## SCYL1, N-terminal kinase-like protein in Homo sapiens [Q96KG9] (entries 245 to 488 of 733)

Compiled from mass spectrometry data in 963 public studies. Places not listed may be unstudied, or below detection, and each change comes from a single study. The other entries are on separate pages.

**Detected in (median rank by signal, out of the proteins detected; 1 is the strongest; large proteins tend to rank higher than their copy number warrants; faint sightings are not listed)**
CHME3 cells — rank 1700 of 3800 (1 study)
enteroids — rank 2200 of 6300 (1 study)
skin fibroblasts — rank 1800 of 4100 (9 studies, middle half 1300 to 1900)
Flp-In T-REx 293 cells — rank 2500 of 8300 (1 study)
lung endothelial cells — rank 2500 of 8500 (1 study)
RPE1 cells — rank 2000 of 5100 (2 studies, 1700 to 2200)
melanoma — rank 2400 of 7400 (2 studies, 2200 to 2500)
A1847 cells — rank 1800 of 4400 (1 study)
MDA-MB-231 cells — rank 1900 of 4900 (28 studies, middle half 1400 to 2200)
Kasumi-1 cells — rank 2100 of 5900 (1 study)
Huh7 cells — rank 2400 of 7400 (9 studies, middle half 2200 to 2700)
Merkel cell carcinoma xenograft tumor (Homo sapiens with Mus musculus) — rank 2900 of 11000 (1 study)
LS174T cells — rank 1900 of 4700 (2 studies, 1800 to 2000)
SK-OV-3 cells — rank 1900 of 4800 (3 studies, 1600 to 2100)
iPSC-derived cortical neurons — rank 2000 of 5500 (2 studies, 1500 to 2600)
A2780 cells — rank 2400 of 7300 (3 studies, 1700 to 2900)
kidney endothelial cells — rank 2600 of 8500 (1 study)
HCCLM3 cells — rank 2100 of 5800 (1 study)
podocytes — rank 1500 of 2900 (1 study)
HL-60 cells — rank 2100 of 5700 (3 studies, 2000 to 2500)
NCI-H1568 cells — rank 2400 of 7200 (1 study)
SU.86.86 cells — rank 2500 of 7900 (1 study)
H4 cells — rank 2000 of 5100 (1 study)
carotid atherosclerotic plaque — rank 1900 of 4400 (1 study)
MKN45 cells — rank 1400 of 2400 (1 study)
telencephalic organoids — rank 2100 of 5900 (1 study)
astrocytes (Homo sapiens with Severe acute respiratory syndrome coronavirus 2) — rank 2100 of 5600 (1 study)
dermal lymphatic endothelial cells — rank 1900 of 4600 (1 study)
skin-derived mast cells — rank 1800 of 4100 (1 study)
adipose-derived stem cells — rank 1600 of 3100 (1 study)
NCI-H1975 cells — rank 2100 of 5500 (2 studies, 1700 to 2400)
HT-29 cells — rank 2400 of 7100 (6 studies, 1400 to 3000)
ovarian carcinoma — rank 1900 of 4400 (1 study)
A-498 cells — rank 2100 of 5300 (2 studies, 2000 to 2100)
tumor pericytes — rank 2100 of 5600 (1 study)
K562 cells — rank 2200 of 6000 (22 studies, middle half 1900 to 2800)
BT12 cells — rank 1400 of 2400 (1 study)
MOLM-13 cells — rank 2200 of 5800 (3 studies, 1900 to 3600)
SaOS-2 cells — rank 2400 of 7000 (1 study)
H292 cells — rank 1200 of 1700 (1 study)
cultured adipocytes — rank 2200 of 6000 (1 study)
cortical organoids — rank 2000 of 4900 (4 studies, 1800 to 2700)
MEL202 R625G-DEG cells — rank 2500 of 7900 (1 study)
thoracic aorta — rank 2400 of 6800 (1 study)
NUGC cells — rank 1400 of 2200 (1 study)
monocyte-derived mature dendritic cells (Homo sapiens with Human alphaherpesvirus 2) — rank 1800 of 3900 (1 study)
mature monocyte-derived dendritic cells — rank 1800 of 3800 (1 study)
DKFZ-BT66 cells — rank 2200 of 5700 (1 study)
premotor cortex — rank 1700 of 3700 (1 study)
UPMD2 cells — rank 1600 of 3200 (1 study)
oocytes — rank 1300 of 1900 (1 study)
kidney cortex — rank 2300 of 6200 (1 study)
liver — rank 2000 of 4800 (16 studies, middle half 1800 to 2100)
iPSC-derived astrocytes — rank 2400 of 6800 (4 studies, 1700 to 3300)
aortic endothelial cells — rank 2700 of 8600 (1 study)
neuroepithelial stem cells — rank 1600 of 3200 (1 study)
iPSC-derived dopaminergic neurons — rank 2700 of 8800 (1 study)
MD55A3 cells — rank 2500 of 7700 (1 study)
NB4 cells — rank 2000 of 4900 (2 studies, 1600 to 2500)
monocyte-derived mature dendritic cells — rank 1800 of 3900 (1 study)
MCF7 and T47D cells — rank 2500 of 7400 (1 study)
exocrine pancreas parenchyma — rank 2200 of 5900 (1 study)
brain endothelial cells — rank 2700 of 8500 (1 study)
MKN cells — rank 1400 of 2200 (1 study)
synovial membrane — rank 2400 of 7000 (1 study)
HFE145 cells — rank 1400 of 2400 (1 study)
temporal cortex — rank 2000 of 4800 (2 studies, 1800 to 2300)
esophagus — rank 2200 of 5800 (3 studies, 2100 to 2500)
cultured cancer cells — rank 2700 of 8300 (1 study)
lung — rank 2500 of 7300 (4 studies, 1200 to 3600)
trophoblast stem cells — rank 2100 of 5200 (2 studies, 1800 to 2500)
iPSC-derived neurons — rank 2400 of 6800 (6 studies, 1400 to 3400)
umbilical vein endothelial cells — rank 2300 of 5900 (3 studies, 1800 to 2600)
22Rv1 cells — rank 2200 of 5600 (6 studies, 1100 to 2400)
U2OS cells — rank 2400 of 6400 (15 studies, middle half 2100 to 2600)
WI-38 cells — rank 1500 of 2500 (1 study)
HEK293T cells — rank 2200 of 5600 (38 studies, middle half 1800 to 2700)
liver endothelial cells — rank 2700 of 8400 (1 study)
AC16 cells (Homo sapiens with Severe acute respiratory syndrome coronavirus 2) — rank 2000 of 4400 (1 study)
451Lu cells — rank 1900 of 4000 (1 study)
KM12L4a cells — rank 2200 of 5600 (1 study)
cardiac endothelial cells — rank 2700 of 8400 (1 study)
ML-2 cells — rank 2300 of 5800 (1 study)
cardiac fibroblasts — rank 1700 of 3200 (2 studies, 1300 to 2100)
naive T cells — rank 2200 of 5400 (1 study)
A549 cells (Homo sapiens with Influenza B virus) — rank 2200 of 5300 (1 study)
EBC-1 cells — rank 2500 of 7100 (1 study)
293T cells (Homo sapiens with Severe acute respiratory syndrome coronavirus 2) — rank 2600 of 7600 (1 study)
articular chondrocytes — rank 2500 of 7200 (1 study)
KMS-34 cells — rank 2000 of 4700 (1 study)
cerebral cortex — rank 2200 of 5500 (4 studies, 1900 to 2500)
293T cells — rank 2600 of 7600 (1 study)
SW620 cells — rank 2400 of 6700 (4 studies, 1700 to 3300)
monocyte-derived mature dendritic cells (Homo sapiens with Human alphaherpesvirus 1) — rank 1900 of 3900 (1 study)
pancreatic duct-like organoids — rank 2200 of 5200 (2 studies, 2000 to 2300)
frontal cortex — rank 1800 of 3700 (3 studies, 1700 to 2500)
monocyte-derived macrophages — rank 2100 of 5000 (6 studies, 1700 to 3100)
DLD-1 cells — rank 2000 of 4200 (8 studies, middle half 1800 to 2500)
U937 cells — rank 2400 of 6100 (4 studies, 1800 to 2900)
neural stem cells — rank 2800 of 8400 (2 studies, 2400 to 3100)
RMG-1 cells — rank 1500 of 2500 (1 study)
MCF7-TR cells — rank 1700 of 3100 (1 study)
brain microvascular endothelial cells — rank 2100 of 4900 (5 studies, 1700 to 2600)
middle temporal gyrus — rank 1700 of 3200 (1 study)
dermal microvascular endothelial cells — rank 2500 of 6700 (2 studies, 2000 to 2900)
HFF-1 cells (Homo sapiens with Monkeypox virus) — rank 1700 of 3000 (1 study)
hepatocytes — rank 1900 of 4100 (7 studies, 1700 to 2900)
UM-UC-3 cells — rank 2200 of 5200 (1 study)
T2 cells — rank 2100 of 4700 (1 study)
A549 cells — rank 2500 of 6500 (23 studies, middle half 2000 to 3100)
OVCAR-3 cells — rank 2800 of 8700 (2 studies, 2200 to 3500)
bone marrow plasma cells — rank 2200 of 4900 (2 studies, 1800 to 2500)
low-grade serous ovarian carcinoma cell lines — rank 2300 of 5500 (1 study)
BT-20 cells — rank 2400 of 6000 (2 studies)
mature monocyte-derived dendritic cells (Homo sapiens with human herpesvirus 1) — rank 1900 of 3800 (1 study)
iPSC-derived cardiomyocytes — rank 2400 of 6400 (4 studies, 1200 to 3500)
UMRC-2 cells — rank 1500 of 2400 (1 study)
sensorimotor cortex — rank 1700 of 3200 (1 study)
A431 cells — rank 2700 of 7900 (3 studies, 2600 to 3500)
Ewing sarcoma cells — rank 2600 of 7300 (1 study)
blood outgrowth endothelial cells — rank 2800 of 8300 (1 study)
luminal progenitor cells — rank 2400 of 5800 (1 study)
NUGC-4 cells — rank 1500 of 2300 (1 study)
THP-1 cells (Homo sapiens with Semliki Forest virus) — rank 2200 of 4900 (1 study)
adrenal gland — rank 2500 of 6300 (3 studies, 2200 to 3300)
A375 cells — rank 2400 of 6000 (12 studies, middle half 2000 to 2600)
stem cell-derived cardiomyocyte aggregates — rank 2000 of 4000 (1 study)
iPS cells — rank 2600 of 6700 (2 studies, 2300 to 2800)
iPSC-derived myoblasts — rank 2400 of 5700 (1 study)
SNU-387 cells — rank 2500 of 6300 (2 studies, 2300 to 2700)
HepG2 cells — rank 2400 of 6000 (20 studies, middle half 1900 to 2800)
tonsil — rank 2200 of 5000 (1 study)
olfactory neuroepithelial cells — rank 1700 of 2900 (1 study)
pancreatic neuroendocrine neoplasm — rank 2600 of 7000 (1 study)
HT-1080 cells — rank 2500 of 6200 (4 studies, 560 to 3000)
THP-1 cells — rank 2400 of 5900 (13 studies, middle half 2000 to 2900)
exocrine pancreas — rank 2400 of 5800 (2 studies, 2400 to 2500)
H9 embryonic stem cells — rank 2100 of 4600 (1 study)
glioma stem cells — rank 2900 of 8500 (2 studies, 2100 to 3800)
A549 cells (Homo sapiens with Severe acute respiratory syndrome coronavirus 2) — rank 2500 of 6000 (2 studies, 2300 to 2700)
CD4+ T cells — rank 2800 of 7700 (2 studies, 1700 to 3900)
H460 cells — rank 2600 of 6500 (1 study)
pancreatic stroma — rank 2400 of 5300 (1 study)
astrocytes — rank 2200 of 4800 (2 studies, 2200 to 2300)
THP-1 cells (Homo sapiens with Mycobacterium marinum) — rank 1800 of 3100 (1 study)
breast — rank 2600 of 6600 (2 studies, 2200 to 3000)
stem cell-derived cerebral organoids — rank 2400 of 5600 (1 study)
SK-MEL-147 cells — rank 2900 of 8000 (1 study)
Ramos cells — rank 2400 of 5500 (4 studies, 1900 to 3500)
N/TERT keratinocytes — rank 2200 of 4700 (1 study)
transplanted colon organoids — rank 2200 of 4700 (1 study)
THP-1 macrophages — rank 2400 of 5500 (7 studies, 1600 to 3000)
OV81.2 cells — rank 2700 of 7200 (1 study)
cartilage chondrocytes — rank 1800 of 3100 (1 study)
induced hepatocytes — rank 2500 of 5900 (1 study)
substantia nigra — rank 2300 of 5000 (2 studies, 1800 to 2800)
endothelial cells — rank 2100 of 4300 (1 study)
HAP1 cells — rank 2700 of 7100 (11 studies, middle half 1800 to 3200)
Huh7 cells (Homo sapiens with Severe acute respiratory syndrome coronavirus 2) — rank 2500 of 5900 (2 studies, 2200 to 2700)
WPMY-1 cells — rank 1800 of 3100 (1 study)
cancer cell lines — rank 2700 of 6900 (2 studies, 2300 to 3100)
CD4+CCR6+ T cells — rank 2300 of 5000 (1 study)
Hep3B2.1-7 cells — rank 2700 of 6600 (1 study)
AC16 cells — rank 2600 of 6500 (2 studies, 2200 to 3100)
DKFZ-BT40 cells — rank 2500 of 5600 (1 study)
intestinal organoid monolayers (Homo sapiens with microbial community) — rank 2600 of 6300 (1 study)
induced pluripotent stem cells — rank 2900 of 7800 (13 studies, middle half 2200 to 3300)
bone marrow stromal stem cells — rank 2000 of 3700 (1 study)
DU145 cells — rank 2600 of 6200 (2 studies, 2400 to 2900)
HLE-B3 cells — rank 2300 of 4600 (1 study)
hippocampus — rank 2100 of 4200 (3 studies, 1400 to 2300)
brain — rank 2300 of 4900 (4 studies, 1700 to 3300)
naive pluripotent stem cells — rank 2200 of 4300 (1 study)
colon organoids — rank 2400 of 5400 (2 studies, 2100 to 2700)
ECRF24 cells — rank 1900 of 3300 (1 study)
double-positive cells — rank 2500 of 5800 (1 study)
colon goblet cells — rank 2700 of 6800 (1 study)
KGN cells — rank 2100 of 4100 (3 studies, 1600 to 2400)
cerebral organoids — rank 2700 of 6800 (5 studies, 1900 to 3300)
JHOC-5 cells — rank 2800 of 6900 (2 studies, 2500 to 3000)
MV4-11 cells — rank 2700 of 6700 (5 studies, 1900 to 3300)
cytotrophoblast progenitor cells — rank 1800 of 2900 (1 study)
KBM-7 cells — rank 2900 of 7500 (1 study)
embryonic stem cells — rank 2800 of 7200 (5 studies, 1400 to 3200)
jejunal enterocytes — rank 2600 of 6200 (1 study)
sperm — rank 2800 of 6800 (2 studies, 2200 to 3300)
epithelial cells — rank 1800 of 2900 (1 study)
iPSC-derived retinal pigment epithelium — rank 2900 of 7600 (1 study)
143B cells — rank 2300 of 4500 (1 study)
iPSC-derived midbrain dopaminergic neurons — rank 2800 of 6800 (2 studies, 2300 to 3300)
KM12 cells — rank 2500 of 5500 (2 studies, 2300 to 2700)
SW48 cells — rank 2000 of 3400 (1 study)
neurons — rank 2600 of 5800 (1 study)
Panc 10.05 cells — rank 2500 of 5500 (1 study)
hepatocyte spheroids — rank 1900 of 3200 (3 studies, 1800 to 2000)
colon mucosa — rank 2200 of 4200 (3 studies, 2000 to 2800)
SEM cells — rank 3100 of 8100 (1 study)
cardiac organoids — rank 2500 of 5200 (2 studies, 2200 to 2700)
SH-SY5Y cells — rank 3000 of 8000 (10 studies, middle half 2700 to 3600)
MIA PaCa-2 cells — rank 2600 of 6100 (8 studies, middle half 2400 to 2900)
iPSC-derived macrophages — rank 2500 of 5300 (3 studies, 1800 to 2800)
pancreatic cancer cells — rank 2800 of 7000 (2 studies, 2500 to 3200)
CD3+ T cells — rank 1900 of 3100 (1 study)
jejunal mucosa — rank 2700 of 6400 (1 study)
Purkinje cells — rank 2000 of 3400 (1 study)
bile duct — rank 2300 of 4600 (1 study)
PNT1A cells — rank 2500 of 5300 (1 study)
vertebra bone marrow — rank 2500 of 5400 (1 study)
HPNE cells — rank 2400 of 4900 (1 study)
mobilized peripheral blood CD34+ cells — rank 3100 of 8300 (1 study)
CA1 region of hippocampus — rank 2500 of 5300 (1 study)
pelvis bone marrow — rank 2600 of 5500 (1 study)
SW480 and SW620 cells — rank 2100 of 3700 (1 study)
skeletal muscle fibers — rank 2000 of 3200 (1 study)
conventional CD4+ T cells — rank 1900 of 3000 (1 study)
T cells — rank 2400 of 4800 (4 studies, 2000 to 2700)
prostate cancer cells — rank 3200 of 8400 (2 studies, 3100 to 3300)
AML blasts — rank 2700 of 5800 (2 studies, 2100 to 3200)
A549 cells (Homo sapiens with Influenza A virus) — rank 2900 of 7100 (4 studies, 2200 to 3900)
motor cortex — rank 1900 of 3000 (1 study)
Panc-1 cells — rank 2800 of 6600 (5 studies, 2600 to 3500)
Calu-3 cells — rank 3000 of 7400 (2 studies, 2600 to 3500)
differentiated neurons — rank 2000 of 3200 (1 study)
craniopharyngioma — rank 2600 of 5300 (1 study)
platelets — rank 2100 of 3500 (2 studies)
Jurkat cells — rank 2900 of 6700 (10 studies, middle half 2300 to 3400)
liver metastasis — rank 3000 of 7000 (1 study)
Ewing sarcoma xenograft tumors (Homo sapiens with Mus musculus) — rank 2700 of 5600 (1 study)
KM12C cells — rank 2900 of 6800 (1 study)
SUP-T1 cells — rank 2000 of 3100 (1 study)
ERα-CALUX cells — rank 2400 of 4700 (1 study)
SCC61 cells — rank 2000 of 3300 (1 study)
BLM cells — rank 3100 of 7700 (1 study)
intermediate monocytes — rank 2300 of 4100 (1 study)
KYSE-270 cells — rank 3300 of 8300 (1 study)
HBEC3-KT cells — rank 2400 of 4600 (1 study)
MDA-MB-415 cells — rank 2300 of 4000 (1 study)
Huh-7 Lunet cells — rank 1900 of 2700 (1 study)
LPS141 cells — rank 2900 of 6600 (1 study)
92-1 cells — rank 1900 of 2900 (1 study)
iPSC-derived midbrain progenitor cells — rank 2900 of 6700 (1 study)
A549 cells (Homo sapiens with Human adenovirus C serotype 5) — rank 2700 of 5600 (1 study)
jejunal enteroids — rank 3000 of 6700 (1 study)
leukemic stem/progenitor cells — rank 3200 of 7800 (1 study)